**Proteome of resting naive CD4 T cells from mouse lymph nodes (1 to 194 of 2336)**

Naive CD4 T cells were sorted by flow cytometry from the lymph nodes of young wild-type mice and lysed directly for label-free proteomics. These cells are the unstimulated controls in a study of the chaperonin CCT in T cells.

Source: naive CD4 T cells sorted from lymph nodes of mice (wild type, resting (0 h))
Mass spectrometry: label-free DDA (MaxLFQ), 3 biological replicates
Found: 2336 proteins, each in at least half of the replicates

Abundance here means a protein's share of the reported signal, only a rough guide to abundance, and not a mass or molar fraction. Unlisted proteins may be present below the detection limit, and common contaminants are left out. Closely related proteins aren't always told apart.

H4c1 Histone H4: 17%
H3c2 Histone H3.2: 8.9%
Actg1 Actin, cytoplasmic 2: 8.9%
Hist1h2bp/H2bc12/H2bc3/… Histone H2B type 1-P: 8.6%
H2aj/H2ac12/H2ac15/… Histone H2A.J: 5.9%
H1-2 Histone H1.2: 3.8%
Coro1a Coronin-1A: 1%
Pfn1 Profilin-1: 1%
Vim Vimentin: 0.98%
Myh9 Myosin-9: 0.93%
Eef1a1 Elongation factor 1-alpha 1: 0.86%
Ppia Peptidyl-prolyl cis-trans isomerase A: 0.84%
Cfl1 Cofilin-1: 0.67%
Gapdh Glyceraldehyde-3-phosphate dehydrogenase: 0.65%
Lcp1 Plastin-2: 0.62%
Hspa8 Heat shock cognate 71 kDa protein: 0.61%
Msn Moesin: 0.61%
H1-5 Histone H1.5: 0.6%
Eno1 Alpha-enolase: 0.58%
Hnrnpa2b1 Heterogeneous nuclear ribonucleoproteins A2/B1: 0.54%
Hsp90ab1 Heat shock protein HSP 90-beta: 0.51%
Tmsb4x Thymosin beta-4: 0.45%
Lmnb1 Lamin-B1: 0.43%
Ywhaz 14-3-3 protein zeta/delta: 0.43%
Hmgb1 High mobility group protein B1: 0.43%
Pkm Pyruvate kinase PKM: 0.37%
Cse1l Exportin-2: 0.35%
Tpm3 Tropomyosin alpha-3 chain: 0.35%
H1-4 Histone H1.4: 0.34%
Hnrnpu Heterogeneous nuclear ribonucleoprotein U: 0.33%
Actn1 Alpha-actinin-1: 0.31%
Hnrnpa3 Heterogeneous nuclear ribonucleoprotein A3: 0.3%
Anxa6 Annexin: 0.27%
Prep Prolyl endopeptidase: 0.26%
Ncl Nucleolin: 0.26%
Ldha L-lactate dehydrogenase A chain: 0.25%
Hmgb2 High mobility group protein B2: 0.25%
Anp32a Acidic leucine-rich nuclear phosphoprotein 32 family member A: 0.24%
Eef2 Elongation factor 2: 0.24%
Cotl1 Coactosin-like protein: 0.23%
Atp5f1b ATP synthase F(1) complex catalytic subunit beta, mitochondrial: 0.23%
Atp5f1a ATP synthase F(1) complex subunit alpha, mitochondrial: 0.22%
Mdh1 Malate dehydrogenase, cytoplasmic: 0.22%
Flna Filamin-A: 0.22%
Arhgdib Rho GDP-dissociation inhibitor 2: 0.22%
Rps27a/Uba52/Ubb/… Ubiquitin-ribosomal protein eS31 fusion protein: 0.21%
H1-3 Histone H1.3: 0.2%
Tkt Transketolase: 0.19%
Tuba1b Tubulin alpha-1B chain: 0.19%
Slc25a5 ADP/ATP translocase 2: 0.18%
Gimap4 GTPase IMAP family member 4: 0.18%
H1-1 Histone H1.1: 0.18%
Dsp Desmoplakin: 0.17%
Cap1 Adenylyl cyclase-associated protein 1: 0.16%
Ptma Prothymosin alpha: 0.16%
Hnrnpf Heterogeneous nuclear ribonucleoprotein F: 0.16%
Hnrnpk Heterogeneous nuclear ribonucleoprotein K: 0.16%
Pgk1 Phosphoglycerate kinase 1: 0.16%
Mdh2 Malate dehydrogenase, mitochondrial: 0.16%
Ran GTP-binding nuclear protein Ran: 0.15%
Ywhae 14-3-3 protein epsilon: 0.15%
Ikzf4 Zinc finger protein Eos: 0.15%, found in 2 of 3
Tln1 Talin-1: 0.15%
Samhd1 Deoxynucleoside triphosphate triphosphohydrolase SAMHD1: 0.14%
Myl6 Myosin light polypeptide 6: 0.13%
Aldoa Fructose-bisphosphate aldolase A: 0.13%
Sptan1 Spectrin alpha chain, non-erythrocytic 1: 0.13%
Pdia3 Protein disulfide-isomerase A3: 0.12%
Trip4 Activating signal cointegrator 1: 0.12%
Hnrnpm Heterogeneous nuclear ribonucleoprotein M: 0.12%
Prdx1 Peroxiredoxin-1: 0.12%
Ddx5 Probable ATP-dependent RNA helicase DDX5: 0.12%
Actr3 Actin-related protein 3: 0.12%
Macroh2a1 Core histone macro-H2A.1: 0.12%
Sptbn1 Spectrin beta chain, non-erythrocytic 1: 0.11%
Sfpq Splicing factor, proline- and glutamine-rich: 0.11%
Rps3 Small ribosomal subunit protein uS3: 0.11%
Npm1 Nucleophosmin: 0.11%
H2az2/H2az1 Histone H2A.V: 0.11%
Stat1 Signal transducer and activator of transcription 1: 0.11%
Ptprc Receptor-type tyrosine-protein phosphatase C: 0.11%
Qdpr Dihydropteridine reductase: 0.11%
Tubb4b/Tubb4a Tubulin beta-4B chain: 0.11%
Snrnp200 U5 small nuclear ribonucleoprotein 200 kDa helicase: 0.1%
Jup Junction plakoglobin: 0.1%
Sub1 Activated RNA polymerase II transcriptional coactivator p15: 0.099%
Arpc2 Actin-related protein 2/3 complex subunit 2: 0.099%
Hnrnpl Heterogeneous nuclear ribonucleoprotein L: 0.099%
Hp1bp3 Heterochromatin protein 1-binding protein 3: 0.098%
Wdr1 WD repeat-containing protein 1: 0.097%
Rps3a Small ribosomal subunit protein eS1: 0.096%
Rac2 Ras-related C3 botulinum toxin substrate 2: 0.096%
Vcp Transitional endoplasmic reticulum ATPase: 0.094%
Taldo1 Transaldolase: 0.094%
Psme1 Proteasome activator complex subunit 1: 0.092%
Hnrnpd Heterogeneous nuclear ribonucleoprotein D0: 0.091%
Rps4x Small ribosomal subunit protein eS4: 0.09%
Hbb-b1 Hemoglobin subunit beta-1: 0.089%
Cbx3 Chromobox protein homolog 3: 0.088%
Uba1 Ubiquitin-like modifier-activating enzyme 1: 0.088%
Lbr Delta(14)-sterol reductase LBR: 0.087%
Set Protein SET: 0.087%
Got2 Aspartate aminotransferase, mitochondrial: 0.086%
Nme2 Nucleoside diphosphate kinase B: 0.085%
Tagln2 Transgelin-2: 0.085%
Calr Calreticulin: 0.085%
Myl12a Myosin, light chain 12A, regulatory, non-sarcomeric: 0.085%
Akr1b1 Aldo-keto reductase family 1 member B1: 0.083%
Eif5a/Eif5a2 Eukaryotic translation initiation factor 5A-1: 0.083%
Hsp90aa1 Heat shock protein HSP 90-alpha: 0.082%
Srsf1 Serine/arginine-rich splicing factor 1: 0.081%
Rplp0 Large ribosomal subunit protein uL10: 0.08%
Eif4a1 Eukaryotic initiation factor 4A-I: 0.08%
Rack1 Small ribosomal subunit protein RACK1: 0.079%
Rps6 Small ribosomal subunit protein eS6: 0.078%
Sp100 Nuclear autoantigen Sp-100: 0.078%
Arpc1b Actin-related protein 2/3 complex subunit 1B: 0.077%
Ptbp1 Polypyrimidine tract-binding protein 1: 0.077%
Rpl13 Large ribosomal subunit protein eL13: 0.077%
Arhgdia Rho GDP-dissociation inhibitor 1: 0.076%
Rps7 Small ribosomal subunit protein eS7: 0.076%
Tmpo Lamina-associated polypeptide 2, isoforms beta/delta/epsilon/gamma: 0.075%
Hnrnpa1 Heterogeneous nuclear ribonucleoprotein A1: 0.075%
Hspd1 60 kDa heat shock protein, mitochondrial: 0.075%
Ddx39b Spliceosome RNA helicase Ddx39b: 0.075%
Prdx6 Peroxiredoxin-6: 0.074%
Dhx9 ATP-dependent RNA helicase A: 0.074%
Rps9 Small ribosomal subunit protein uS4: 0.074%
Capzb F-actin-capping protein subunit beta: 0.073%
Aco2 Aconitate hydratase, mitochondrial: 0.073%
Iqgap1 Ras GTPase-activating-like protein IQGAP1: 0.072%
Calm1 Calmodulin: 0.071%
Rps18 Small ribosomal subunit protein uS13: 0.071%
Actn4 Alpha-actinin-4: 0.071%
Lta4h Leukotriene A-4 hydrolase: 0.07%
Pyhin1/Ifi214 Pyrin and HIN domain-containing protein 1: 0.07%
Stip1 Stress-induced-phosphoprotein 1: 0.069%
Cct8 T-complex protein 1 subunit theta: 0.069%
Hnrnpc Heterogeneous nuclear ribonucleoproteins C1/C2: 0.068%
Numa1 Nuclear mitotic apparatus protein 1: 0.067%
Tmsb10 Thymosin beta-10: 0.067%
Fbl rRNA 2'-O-methyltransferase fibrillarin: 0.066%
Rps8 Small ribosomal subunit protein eS8: 0.066%
Rpl4 Large ribosomal subunit protein uL4: 0.065%
Rap1b Ras-related protein Rap-1b: 0.064%
Fubp1 Far upstream element-binding protein 1: 0.064%
Cux2 Homeobox protein cut-like 2: 0.063%
Dst Dystonin: 0.063%
Sh3bgrl3 SH3 domain-binding glutamic acid-rich-like protein 3: 0.063%
Nono Non-POU domain-containing octamer-binding protein: 0.063%
Tpi1 Triosephosphate isomerase: 0.061%
Ifi47 GTP-binding protein: 0.06%
Arhgef1 Rho guanine nucleotide exchange factor 1: 0.06%
Smc1a Structural maintenance of chromosomes protein 1A: 0.06%
H2-D1/H2-L H-2 class I histocompatibility antigen, D-B alpha chain: 0.059%
Actr2 Actin-related protein 2: 0.058%
Hspa5 Endoplasmic reticulum chaperone BiP: 0.058%
Rpsa Small ribosomal subunit protein uS2: 0.058%
Gdi2 Rab GDP dissociation inhibitor beta: 0.058%
Rpl12 Large ribosomal subunit protein uL11: 0.058%
Lsp1 Lymphocyte-specific protein 1: 0.057%
Clic1 Chloride intracellular channel protein 1: 0.057%
Park7 Parkinson disease protein 7 homolog: 0.057%
Rpl3 Large ribosomal subunit protein uL3: 0.057%
Ezr Ezrin: 0.057%
H1-0 Histone H1.0: 0.056%
Psme2 Proteasome activator complex subunit 2: 0.056%
Arpc3 Actin-related protein 2/3 complex subunit 3: 0.055%
Trim28 Transcription intermediary factor 1-beta: 0.054%
Snrpd2 Small nuclear ribonucleoprotein Sm D2: 0.054%
Rps19 Small ribosomal subunit protein eS19: 0.054%
Ywhab 14-3-3 protein beta/alpha: 0.053%
Dhx15 ATP-dependent RNA helicase DHX15: 0.053%
Rpl11 Large ribosomal subunit protein uL5: 0.053%
Cltc Clathrin heavy chain 1: 0.052%
Rpl35a Large ribosomal subunit protein eL33: 0.052%
Hba Hemoglobin subunit alpha: 0.052%
Cct3 T-complex protein 1 subunit gamma: 0.052%
Rpl23a Large ribosomal subunit protein uL23: 0.051%
Hspa9 Stress-70 protein, mitochondrial: 0.051%
Prpf8 Pre-mRNA-processing-splicing factor 8: 0.05%
Gpi Glucose-6-phosphate isomerase: 0.05%
Serbp1 SERPINE1 mRNA-binding protein 1: 0.049%
Top2b DNA topoisomerase 2-beta: 0.049%
Ahcy Adenosylhomocysteinase: 0.049%
Rps2 Small ribosomal subunit protein uS5: 0.049%
Cdc42 Cell division control protein 42 homolog: 0.049%
Anxa5 Annexin A5: 0.049%
Nop58 Nucleolar protein 58: 0.048%
Rpl18 Large ribosomal subunit protein eL18: 0.048%
Rpl17 Large ribosomal subunit protein uL22: 0.048%
Rpl8 Large ribosomal subunit protein uL2: 0.048%
Gsn Gelsolin: 0.047%
Rpl7 Large ribosomal subunit protein uL30: 0.047%

Histones and cytoplasmic actin lead the list, followed by actin-binding and cytoskeletal proteins typical of leukocytes such as coronin-1A, plastin-2, moesin, cofilin and profilin. Glycolytic enzymes (Gapdh, Eno1, Pkm, Ldha) and chaperones (Hspa8, Hsp90ab1) are also among the most abundant.